== spxB, Pyruvate oxidase in Streptococcus pneumoniae ==

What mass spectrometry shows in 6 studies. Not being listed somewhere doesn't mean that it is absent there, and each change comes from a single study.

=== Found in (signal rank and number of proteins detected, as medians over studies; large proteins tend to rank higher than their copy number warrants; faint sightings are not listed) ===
• cultured cells  no. 7 of 1100 (4 studies, 3 to 12)

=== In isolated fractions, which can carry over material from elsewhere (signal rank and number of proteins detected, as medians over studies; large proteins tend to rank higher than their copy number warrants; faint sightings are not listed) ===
• cultured cells, cell surface  no. 8 of 150 (1 study)
• cultured cells, extracellular vesicles  no. 72 of 660 (1 study)

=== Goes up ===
• galactose vs glucose as sugar in RPMI, in cultures of Streptococcus pneumoniae strain 4559: 1.5-fold (n=6)

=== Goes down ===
• in vivo-mimicking metal medium (IVM-CDM) vs standard CDM, in Streptococcus pneumoniae strain BHN100 cultured to exponential phase: 1.9-fold (n=3)
• in vivo-mimicking metal medium (IVM-CDM) vs standard CDM, in Streptococcus pneumoniae strain BHN418 cultured to exponential phase: 1.6-fold (n=3)
• RPMI with glucose vs serum, in cultures of Streptococcus pneumoniae strain 180-15: 3.2-fold (n=6)
• RPMI with galactose vs serum, in cultures of Streptococcus pneumoniae strain 180-15: 2.6-fold (n=6)
• RPMI with galactose vs serum, in cultures of Streptococcus pneumoniae strain 180-2: 1.6-fold (n=6)
• RPMI with glucose vs serum, in cultures of Streptococcus pneumoniae strain 4559: 2.8-fold (n=6)
• RPMI with galactose vs serum, in cultures of Streptococcus pneumoniae strain 4559: 1.9-fold (n=6)